== putative calponin (A0A0K8RAJ7), Ixodes ricinus ==

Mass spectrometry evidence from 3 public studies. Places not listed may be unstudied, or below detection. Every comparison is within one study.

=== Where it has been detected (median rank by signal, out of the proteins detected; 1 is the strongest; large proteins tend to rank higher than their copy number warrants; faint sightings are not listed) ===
  hemocytes; #68 of 220 (1 study)
  midgut; #340 of 740 (2 studies, 290 to 390)

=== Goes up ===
  midgut of adult female Ixodes ricinus ticks; 3 days of feeding vs unfed: 1.8x (n=3)
  midgut of adult female Ixodes ricinus ticks; 5 days of feeding vs unfed: 2.2x (n=3)
  midgut of adult female Ixodes ricinus ticks; 4 days after detachment vs unfed: 1.7x (n=3)